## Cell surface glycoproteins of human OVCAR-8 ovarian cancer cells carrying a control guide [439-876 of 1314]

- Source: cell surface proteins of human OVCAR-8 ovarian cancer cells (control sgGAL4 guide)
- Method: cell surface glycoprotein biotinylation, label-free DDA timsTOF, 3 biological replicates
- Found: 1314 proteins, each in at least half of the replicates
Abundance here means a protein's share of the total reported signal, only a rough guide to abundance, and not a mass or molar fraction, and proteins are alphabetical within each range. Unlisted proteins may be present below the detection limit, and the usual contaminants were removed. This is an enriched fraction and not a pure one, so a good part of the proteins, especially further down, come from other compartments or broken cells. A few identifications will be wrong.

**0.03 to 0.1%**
- ABI1, Abl interactor 1
- ACSL3, Fatty acid CoA ligase Acsl3
- ADCY6, Adenylate cyclase type 6
- ADCY9, Adenylate cyclase type 9
- ADGRL1, Adhesion G protein-coupled receptor L1
- AHNAK2, Protein AHNAK2
- AP1M1, AP-1 complex subunit mu-1
- ATIC, Bifunctional purine biosynthesis protein ATIC
- ATP2B4, Plasma membrane calcium-transporting ATPase 4
- ATP6V0A1, V-type proton ATPase 116 kDa subunit a 1
- ATP6V0A4, V-type proton ATPase 116 kDa subunit a 4
- ATP6V0D1, V-type proton ATPase subunit d 1
- ATXN10, Ataxin-10
- BCAP31, B-cell receptor-associated protein 31
- BST1, ADP-ribosyl cyclase/cyclic ADP-ribose hydrolase 2
- C3, Complement C3
- CACHD1, VWFA and cache domain-containing protein 1
- CALD1, Caldesmon
- CAPNS1, Calpain small subunit 1
- CD9, CD9 antigen
- CDV3, Protein CDV3 homolog
- CLMP, CXADR-like membrane protein
- CRK, Adapter molecule crk
- CRYAB, Alpha-crystallin B chain
- EPB41L3, Band 4.1-like protein 3
- ESAM, Endothelial cell-selective adhesion molecule
- ESYT2, Extended synaptotagmin-2
- FABP5, Fatty acid-binding protein 5
- FERMT2, Fermitin family homolog 2
- FOLR1, Folate receptor alpha
- GPC4, Glypican-4
- GPR176, G-protein coupled receptor 176
- GRB2, Growth factor receptor-bound protein 2
- HMOX2, Heme oxygenase 2
- HSD17B10, 3-hydroxyacyl-CoA dehydrogenase type-2
- ICOSLG, ICOS ligand
- INSR, Insulin receptor
- ITGA2, Integrin alpha-2
- KCNN4, Intermediate conductance calcium-activated potassium channel protein 4
- LMAN2, Vesicular integral-membrane protein VIP36
- LYN, Tyrosine-protein kinase Lyn
- LYPLA1, Acyl-protein thioesterase 1
- MRGPRF, Mas-related G-protein coupled receptor member F
- NCKAP1, Nck-associated protein 1
- NHERF1, Na(+)/H(+) exchange regulatory cofactor NHE-RF1
- NHERF2, Na(+)/H(+) exchange regulatory cofactor NHE-RF2
- NSF, Vesicle-fusing ATPase
- OCLN, Occludin
- PICALM, Phosphatidylinositol-binding clathrin assembly protein
- PLS3, Plastin-3
- POLE, DNA polymerase epsilon catalytic subunit A
- PRMT8, Protein arginine N-methyltransferase 8
- PRNP, Major prion protein
- PTPRE, Receptor-type tyrosine-protein phosphatase epsilon
- PTPRG, Receptor-type tyrosine-protein phosphatase gamma
- QSOX2, Sulfhydryl oxidase 2
- RAB11A, Ras-related protein Rab-11A
- RAB18, Ras-related protein Rab-18
- RAB2B, Ras-related protein Rab-2B
- RAB6A, Ras-related protein Rab-6A
- RAB8A, Ras-related protein Rab-8A
- RHOG, Rho-related GTP-binding protein RhoG
- RIC8A, Chaperone Ric-8A
- RTN4, Reticulon-4
- SEMA4C, Semaphorin-4C
- SIRPA, Tyrosine-protein phosphatase non-receptor type substrate 1
- SLC12A4, Solute carrier family 12 member 4
- SLC52A2, Solute carrier family 52, riboflavin transporter, member 2
- SLC6A6, Sodium- and chloride-dependent taurine transporter
- SLITRK5, SLIT and NTRK-like protein 5
- SMURF2, E3 ubiquitin-protein ligase SMURF2
- SORT1, Sortilin
- TGFBR3, Transforming growth factor beta receptor type 3
- TMEM30A, Cell cycle control protein 50A
- TRPM4, Transient receptor potential cation channel subfamily M member 4
- TRPM7, Transient receptor potential cation channel subfamily M member 7
- TTYH3, Protein tweety homolog 3
- VAMP7, Vesicle-associated membrane protein 7
- VAPB, Vesicle-associated membrane protein-associated protein B/C
- WASHC2A, WASH complex subunit 2A

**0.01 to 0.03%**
- ABR, Active breakpoint cluster region-related protein
- ACIN1, Apoptotic chromatin condensation inducer in the nucleus
- ACP1, Low molecular weight phosphotyrosine protein phosphatase
- ACTG1, Actin, cytoplasmic 2
- ACTL6A, Actin-like protein 6A
- ACTN2, Alpha-actinin-2
- ACVR1, Activin receptor type-1
- ACVR2A, Activin receptor type-2A
- ADAM11, Disintegrin and metalloproteinase domain-containing protein 11
- ADCY3, Adenylate cyclase type 3
- ADCY7, Adenylate cyclase type 7
- ADD1, Alpha-adducin
- ADD2, Beta-adducin
- ADSS2, Adenylosuccinate synthetase isozyme 2
- AFDN, Afadin
- AGPAT2, 1-acyl-sn-glycerol-3-phosphate acyltransferase beta
- AHCYL1, S-adenosylhomocysteine hydrolase-like protein 1
- AKAP9, A-kinase anchor protein 9
- ANK2, Ankyrin-2
- ANKRD13A, Ankyrin repeat domain-containing protein 13A
- ANXA7, Annexin A7
- ANXA8, Annexin A8
- AP2A2, AP-2 complex subunit alpha-2
- APPL1, DCC-interacting protein 13-alpha
- ARFGAP2, ADP-ribosylation factor GTPase-activating protein 2
- ARHGAP17, Rho GTPase-activating protein 17
- ARHGAP35, Rho GTPase-activating protein 35
- ARHGEF1, Rho guanine nucleotide exchange factor 1
- ARHGEF2, Rho guanine nucleotide exchange factor 2
- ARL8A, ADP-ribosylation factor-like protein 8A
- ARPC1A, Actin-related protein 2/3 complex subunit 1A
- ARVCF, Splicing regulator ARVCF
- ASAP1, Arf-GAP with SH3 domain, ANK repeat and PH domain-containing protein 1
- ATP11A, Phospholipid-transporting ATPase IH
- ATP11C, Phospholipid-transporting ATPase IG
- ATP1A3, Sodium/potassium-transporting ATPase subunit alpha-3
- ATP5PO, ATP synthase peripheral stalk subunit OSCP, mitochondrial
- ATP6AP1, V-type proton ATPase subunit S1
- ATP6AP2, Renin receptor
- ATP6V1A, V-type proton ATPase catalytic subunit A
- ATP6V1C1, V-type proton ATPase subunit C 1
- ATP7A, Copper-transporting ATPase 1
- ATP9A, Probable phospholipid-transporting ATPase IIA
- ATRN, Attractin
- B4GALT1, Beta-1,4-galactosyltransferase 1
- BAIAP2, BAR/IMD domain-containing adapter protein 2
- BAIAP2L1, BAR/IMD domain-containing adapter protein 2-like 1
- BIRC2, Baculoviral IAP repeat-containing protein 2
- BMPR1A, Bone morphogenetic protein receptor type-1A
- BMPR2, Bone morphogenetic protein receptor type-2
- BTN3A1, Butyrophilin subfamily 3 member A1
- BTN3A2, Butyrophilin subfamily 3 member A2
- C4A, Complement C4-A
- CANT1, Soluble calcium-activated nucleotidase 1
- CAPN1, Calpain-1 catalytic subunit
- CARMIL1, F-actin-uncapping protein LRRC16A
- CASK, Peripheral plasma membrane protein CASK
- CASP4, Caspase-4
- CAVIN3, Caveolae-associated protein 3
- CBARP, Voltage-dependent calcium channel beta subunit-associated regulatory protein
- CBL, E3 ubiquitin-protein ligase CBL
- CCNY, Cyclin-Y
- CD274, Programmed cell death 1 ligand 1
- CD81, CD81 antigen
- CDC42BPB, Serine/threonine-protein kinase MRCK beta
- CELSR1, Cadherin EGF LAG seven-pass G-type receptor 1
- CIP2A, Protein CIP2A
- CLASP2, CLIP-associating protein 2
- CLPTM1, Putative lipid scramblase CLPTM1
- CLSTN1, Calsyntenin-1
- CLTA, Clathrin light chain A
- CLTCL1, Clathrin heavy chain 2
- CNTNAP1, Contactin-associated protein 1
- COL6A2, Collagen alpha-2(VI) chain
- COMT, Catechol O-methyltransferase
- COTL1, Coactosin-like protein
- CPD, Carboxypeptidase D
- CPNE1, Copine-1
- CPNE3, Copine-3
- CRKL, Crk-like protein
- CRLF3, Cytokine receptor-like factor 3
- CSF2RA, Granulocyte-macrophage colony-stimulating factor receptor subunit alpha
- CSK, Tyrosine-protein kinase CSK
- CSNK1G3, Casein kinase I isoform gamma-3
- CTSB, Cathepsin B
- CTSD, Cathepsin D
- CTSZ, Cathepsin Z
- CUL1, Cullin-1
- CUL3, Cullin-3
- DBNL, Drebrin-like protein
- DCBLD2, Discoidin, CUB and LCCL domain-containing protein 2
- DENND4C, DENN domain-containing protein 4C
- DFFA, DNA fragmentation factor subunit alpha
- DLG1, Disks large homolog 1
- DNAJA3, DnaJ homolog subfamily A member 3, mitochondrial
- DNAJB4, DnaJ homolog subfamily B member 4
- DNAJC13, DnaJ homolog subfamily C member 13
- DNAJC9, DnaJ homolog subfamily C member 9
- DNM1L, Dynamin-1-like protein
- DOCK8, Dedicator of cytokinesis protein 8
- DPYSL2, Dihydropyrimidinase-related protein 2
- DTNB, Dystrobrevin beta
- DUSP3, Dual specificity protein phosphatase 3
- DVL2, Segment polarity protein dishevelled homolog DVL-2
- EFR3A, Protein EFR3 homolog A
- EHD4, EH domain-containing protein 4
- EIF2B1, Translation initiation factor eIF2B subunit alpha
- ENO2, Gamma-enolase
- ENPP4, Bis(5'-adenosyl)-triphosphatase ENPP4
- EPB41L5, Band 4.1-like protein 5
- EPHA4, Ephrin type-A receptor 4
- EPS15, Epidermal growth factor receptor substrate 15
- EPS8L2, Epidermal growth factor receptor kinase substrate 8-like protein 2
- ETNK1, Ethanolamine kinase 1
- EXOC1, Exocyst complex component 1
- EXOC2, Exocyst complex component 2
- EXOC3, Exocyst complex component 3
- EXOC8, Exocyst complex component 8
- FAF1, FAS-associated factor 1
- FAM120A, Constitutive coactivator of PPAR-gamma-like protein 1
- FARP1, FERM, ARHGEF and pleckstrin domain-containing protein 1
- FAT1, Protocadherin Fat 1
- FCHO2, F-BAR domain only protein 2
- FLOT2, Flotillin-2
- FLVCR1, Choline/ethanolamine transporter FLVCR1
- FMNL1, Formin-like protein 1
- FMNL3, Formin-like protein 3
- FRMD6, FERM domain-containing protein 6
- FSD1, Fibronectin type III and SPRY domain-containing protein 1
- G6PD, Glucose-6-phosphate 1-dehydrogenase
- GNA11, Guanine nucleotide-binding protein subunit alpha-11
- GNAO1, Guanine nucleotide-binding protein G(o) subunit alpha
- GNB2, Guanine nucleotide-binding protein G(I)/G(S)/G(T) subunit beta-2
- GPI, Glucose-6-phosphate isomerase
- GPRC5B, G-protein coupled receptor family C group 5 member B
- GRK6, G protein-coupled receptor kinase 6
- GSK3B, Glycogen synthase kinase-3 beta
- GSR, Glutathione reductase, mitochondrial
- HARS1, Histidine--tRNA ligase, cytoplasmic
- HEG1, Protein HEG homolog 1
- HINT1, Adenosine 5'-monophosphoramidase HINT1
- HRH1, Histamine H1 receptor
- HSPA2, Heat shock-related 70 kDa protein 2
- IDE, Insulin-degrading enzyme
- IFNAR1, Interferon alpha/beta receptor 1
- IFNAR2, Interferon alpha/beta receptor 2
- IFNGR1, Interferon gamma receptor 1
- IKBKB, Inhibitor of nuclear factor kappa-B kinase subunit beta
- IL10RB, Interleukin-10 receptor subunit beta
- IL17RA, Interleukin-17 receptor A
- IL1RAP, Interleukin-1 receptor accessory protein
- IL27RA, Interleukin-27 receptor subunit alpha
- INO80, Chromatin-remodeling ATPase INO80
- IQGAP3, Ras GTPase-activating-like protein IQGAP3
- ITCH, E3 ubiquitin-protein ligase Itchy homolog
- ITGA7, Integrin alpha-7
- ITGB3, Integrin beta-3
- ITSN1, Intersectin-1
- ITSN2, Intersectin-2
- JAM2, Junctional adhesion molecule B
- JMJD6, Bifunctional arginine demethylase and lysyl-hydroxylase JMJD6
- JPH1, Junctophilin-1
- KIF21A, Kinesin-like protein KIF21A
- KITLG, Kit ligand
- KLC2, Kinesin light chain 2
- KTN1, Kinectin
- LAMTOR1, Ragulator complex protein LAMTOR1
- LANCL1, Glutathione S-transferase LANCL1
- LANCL2, LanC-like protein 2
- LIN7C, Protein lin-7 homolog C
- LLGL1, Lethal(2) giant larvae protein homolog 1
- LLGL2, LLGL scribble cell polarity complex component 2
- LMBRD1, Lysosomal cobalamin transport escort protein LMBD1
- LMO7, LIM domain only protein 7
- LRFN1, Leucine-rich repeat and fibronectin type III domain-containing protein 1
- LRFN4, Leucine-rich repeat and fibronectin type-III domain-containing protein 4
- LRP6, Low-density lipoprotein receptor-related protein 6
- LRP8, Low-density lipoprotein receptor-related protein 8
- LRPAP1, Alpha-2-macroglobulin receptor-associated protein
- LRRC8B, Volume-regulated anion channel subunit LRRC8B
- LRRFIP1, Leucine-rich repeat flightless-interacting protein 1
- LSR, Lipolysis-stimulated lipoprotein receptor
- MAGT1, Dolichyl-diphosphooligosaccharide--protein glycosyltransferase subunit MAGT1
- MAP2K1, Dual specificity mitogen-activated protein kinase kinase 1
- MAP2K2, Dual specificity mitogen-activated protein kinase kinase 2
- MAPK1, Mitogen-activated protein kinase 1
- MAPK10, Mitogen-activated protein kinase 10
- MARCKS, Myristoylated alanine-rich C-kinase substrate
- MARK2, Serine/threonine-protein kinase MARK2
- MELK, Maternal embryonic leucine zipper kinase
- MEN1, Menin
- MERTK, Tyrosine-protein kinase Mer
- MFGE8, Lactadherin
- MGRN1, E3 ubiquitin-protein ligase MGRN1
- MMP15, Matrix metalloproteinase-15
- MRPS27, Small ribosomal subunit protein mS27
- MST1R, Macrophage-stimulating protein receptor
- MTDH, Protein LYRIC
- MYH10, Myosin-10
- MYO1B, Unconventional myosin-Ib
- MYO6, Unconventional myosin-VI
- NAMPT, Nicotinamide phosphoribosyltransferase
- NCAM2, Neural cell adhesion molecule 2
- NCEH1, Neutral cholesterol ester hydrolase 1
- NCK1, SH2/SH3 adapter protein NCK1
- NCR3LG1, Natural cytotoxicity triggering receptor 3 ligand 1
- NDC1, Nucleoporin NDC1
- NDRG1, Protein NDRG1
- NDUFS7, NADH dehydrogenase [ubiquinone] iron-sulfur protein 7, mitochondrial
- NECTIN1, Nectin-1
- NEDD4, E3 ubiquitin-protein ligase NEDD4
- NEDD8, Ubiquitin-like protein NEDD8
- NEO1, Neogenin
- NISCH, Nischarin
- NLN, Neurolysin, mitochondrial
- NLRP10, NACHT, LRR and PYD domains-containing protein 10
- NMT1, Glycylpeptide N-tetradecanoyltransferase 1
- NPC1, NPC intracellular cholesterol transporter 1
- NQO1, NAD(P)H dehydrogenase [quinone] 1
- NRP1, Neuropilin-1
- NSFL1C, NSFL1 cofactor p47
- NUMA1, Nuclear mitotic apparatus protein 1
- NUMB, Protein numb homolog
- OSBP, Oxysterol-binding protein 1
- OSGEP, tRNA N6-adenosine threonylcarbamoyltransferase
- OSMR, Oncostatin-M-specific receptor subunit beta
- PACSIN3, Protein kinase C and casein kinase substrate in neurons protein 3
- PALS1, Protein PALS1
- PALS2, Protein PALS2
- PARD3, Partitioning defective 3 homolog
- PARVA, Alpha-parvin
- PCYT1A, Choline-phosphate cytidylyltransferase A
- PDLIM4, PDZ and LIM domain protein 4
- PDS5A, Sister chromatid cohesion protein PDS5 homolog A
- PGRMC1, Membrane-associated progesterone receptor component 1
- PI4K2A, Phosphatidylinositol 4-kinase type 2-alpha
- PI4KA, Phosphatidylinositol 4-kinase alpha
- PIK3C2A, Phosphatidylinositol 4-phosphate 3-kinase C2 domain-containing subunit alpha
- PIP4K2B, Phosphatidylinositol 5-phosphate 4-kinase type-2 beta
- PIP5K1A, Phosphatidylinositol 4-phosphate 5-kinase type-1 alpha
- PKP3, Plakophilin-3
- PKP4, Plakophilin-4
- PLAUR, Urokinase plasminogen activator surface receptor
- PLCG1, 1-phosphatidylinositol 4,5-bisphosphate phosphodiesterase gamma-1
- PLPP3, Phospholipid phosphatase 3
- PLXNA3, Plexin-A3
- PLXNB3, Plexin-B3
- PLXND1, Plexin-D1
- PODXL2, Podocalyxin-like protein 2
- PPFIBP1, Liprin-beta-1
- PPP1CC, Serine/threonine-protein phosphatase PP1-gamma catalytic subunit
- PPP3CA, Protein phosphatase 3 catalytic subunit alpha
- PPP3R1, Calcineurin subunit B type 1
- PPP5C, Serine/threonine-protein phosphatase 5
- PRKAR1A, cAMP-dependent protein kinase type I-alpha regulatory subunit
- PRKAR2A, cAMP-dependent protein kinase type II-alpha regulatory subunit
- PRKCA, Protein kinase C alpha type
- PRKCD, Protein kinase C delta type
- PRKCI, Protein kinase C iota type
- PTCD3, Small ribosomal subunit protein mS39
- PTPN2, Tyrosine-protein phosphatase non-receptor type 2
- PTPRB, Receptor-type tyrosine-protein phosphatase beta
- PTPRS, Receptor-type tyrosine-protein phosphatase S
- RAB21, Ras-related protein Rab-21
- RAB23, Ras-related protein Rab-23
- RAB29, Ras-related protein Rab-7L1
- RAB3GAP2, Rab3 GTPase-activating protein non-catalytic subunit
- RAB5B, Ras-related protein Rab-5B
- RAB8B, Ras-related protein Rab-8B
- RABGGTB, Geranylgeranyl transferase type-2 subunit beta
- RAC2, Ras-related C3 botulinum toxin substrate 2
- RAF1, RAF proto-oncogene serine/threonine-protein kinase
- RALB, Ras-related protein Ral-B
- RAPH1, Ras-associated and pleckstrin homology domains-containing protein 1
- RASA3, Ras GTPase-activating protein 3
- RCC2, Protein RCC2
- RDX, Radixin
- RER1, Protein RER1
- RHOA, Transforming protein RhoA
- RHOBTB3, Rho-related BTB domain-containing protein 3
- RHOT2, Mitochondrial Rho GTPase 2
- RIPK1, Receptor-interacting serine/threonine-protein kinase 1
- RNF114, E3 ubiquitin-protein ligase RNF114
- ROCK2, Rho-associated protein kinase 2
- RRAS, Ras-related protein R-Ras
- S100A6, Protein S100-A6
- SAMHD1, Deoxynucleoside triphosphate triphosphohydrolase SAMHD1
- SCCPDH, Saccharopine dehydrogenase-like oxidoreductase
- SCFD1, Sec1 family domain-containing protein 1
- SDF4, 45 kDa calcium-binding protein
- SDHB, Succinate dehydrogenase [ubiquinone] iron-sulfur subunit, mitochondrial
- SEPTIN6, Septin-6
- SERINC1, Serine incorporator 1
- SERPINB6, Serpin B6
- SEZ6L2, Seizure 6-like protein 2
- SLC12A7, Solute carrier family 12 member 7
- SLC25A13, Electrogenic aspartate/glutamate antiporter SLC25A13, mitochondrial
- SLC27A4, Long-chain fatty acid transport protein 4
- SLC38A3, Sodium-coupled neutral amino acid transporter 3
- SLC46A1, Proton-coupled folate transporter
- SLC5A3, Sodium/myo-inositol cotransporter
- SLC6A8, Sodium- and chloride-dependent creatine transporter 1
- SLC9A6, Sodium/hydrogen exchanger 6
- SLITRK4, SLIT and NTRK-like protein 4
- SMAP1, Stromal membrane-associated protein 1
- SMPD4, Sphingomyelin phosphodiesterase 4
- SNAP23, Synaptosomal-associated protein 23
- SNTB2, Beta-2-syntrophin
- SNX4, Sorting nexin-4
- SORCS2, VPS10 domain-containing receptor SorCS2
- SOS1, Son of sevenless homolog 1
- SPART, Spartin
- SPPL2A, Signal peptide peptidase-like 2A
- SPPL2B, Signal peptide peptidase-like 2B
- SPTBN1, Spectrin beta chain, non-erythrocytic 1
- SRC, Proto-oncogene tyrosine-protein kinase Src
- SRI, Sorcin
- STAU1, Double-stranded RNA-binding protein Staufen homolog 1
- STEAP3, Metalloreductase STEAP3
- STIM2, Stromal interaction molecule 2
- STK10, Serine/threonine-protein kinase 10
- STK39, STE20/SPS1-related proline-alanine-rich protein kinase
- STRN3, Striatin-3
- STX4, Syntaxin-4
- STXBP6, Syntaxin-binding protein 6
- SUCLG1, Succinate--CoA ligase [ADP/GDP-forming] subunit alpha, mitochondrial
- SUCLG2, Succinate--CoA ligase [GDP-forming] subunit beta, mitochondrial
- SUMO1, Small ubiquitin-related modifier 1
- SYMPK, Symplekin
- TAOK3, Serine/threonine-protein kinase TAO3
- TBCD, Tubulin-specific chaperone D
- TCIRG1, V-type proton ATPase 116 kDa subunit a 3
- TENM2, Teneurin-2
- TESC, Calcineurin B homologous protein 3
- TGOLN2, Trans-Golgi network integral membrane protein 2
- TJP1, Tight junction protein 1
- TJP2, Tight junction protein 2
- TMED10, Transmembrane emp24 domain-containing protein 10
- TMEM65, Transmembrane protein 65
- TMX3, Protein disulfide-isomerase TMX3
- TNS2, Tensin-2
- TRAF2, TNF receptor-associated factor 2
- TRIP10, Cdc42-interacting protein 4
- TRIP6, Thyroid receptor-interacting protein 6
- TSC1, Hamartin
- TSPAN15, Tetraspanin-15
- UBE2D3, Ubiquitin-conjugating enzyme E2 D3
- UGT8, 2-hydroxyacylsphingosine 1-beta-galactosyltransferase
- USP4, Ubiquitin carboxyl-terminal hydrolase 4
- UTP20, Small subunit processome component 20 homolog
- UTRN, Utrophin
- VASN, Vasorin
- VAV2, Guanine nucleotide exchange factor VAV2
- VLDLR, Very low-density lipoprotein receptor
- WASF2, Actin-binding protein WASF2
- WWC1, Protein KIBRA
- YTHDC1, YTH domain-containing protein 1
- ZDHHC5, Palmitoyltransferase ZDHHC5